## TG 16:0_40:9

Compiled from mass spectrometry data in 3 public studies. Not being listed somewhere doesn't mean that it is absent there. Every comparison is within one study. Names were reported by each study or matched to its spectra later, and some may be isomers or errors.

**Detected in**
• liver (Mus musculus) — 1 study
• liver tumor (Mus musculus) — 1 study
• pancreatic tumor cancer cells (Mus musculus) — 1 study

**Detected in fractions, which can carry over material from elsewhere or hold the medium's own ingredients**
• SH-SY5Y cells, endolysosomes (Homo sapiens) — 1 study

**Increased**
• high fat diet vs control diet, both PBS injected [liver of adult male C57BL/6N mice]: 5.7-fold (n=4)